**Voltage-gated potassium channel KCNC3 (Kcnc3), Rattus norvegicus**

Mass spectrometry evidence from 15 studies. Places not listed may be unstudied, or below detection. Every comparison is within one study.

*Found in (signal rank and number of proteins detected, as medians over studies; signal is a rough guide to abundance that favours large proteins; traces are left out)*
• cerebellar white matter — no. 330 of 4900 (1 study)
• cerebellum molecular layer — no. 610 of 5100 (1 study)
• spinal cord — no. 1400 of 5500 (4 studies, 1100 to 3400)
• spinal dorsal horn — no. 940 of 1700 (1 study)
• brain — no. 1400 of 3900 (3 studies, 960 to 2600)
• frontal cortex — no. 3300 of 6700 (1 study)
• hippocampus — no. 3500 of 6400 (4 studies, 1600 to 4400)
• trigeminal ganglion — no. 3300 of 4800 (1 study)